# rpl24.L (TRASH domain-containing protein), Xenopus laevis

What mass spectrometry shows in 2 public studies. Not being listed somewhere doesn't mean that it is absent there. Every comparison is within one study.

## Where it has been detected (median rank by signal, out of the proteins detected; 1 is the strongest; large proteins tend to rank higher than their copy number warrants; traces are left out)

• D11 blastomere | rank 84 of 430 (1 study)
• blastomeres | rank 47 of 100 (1 study)

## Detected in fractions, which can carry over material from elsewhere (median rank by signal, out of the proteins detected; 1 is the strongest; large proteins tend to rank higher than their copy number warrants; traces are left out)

• D11 blastomere, aspirated subcellular portion | rank 72 of 1200 (1 study)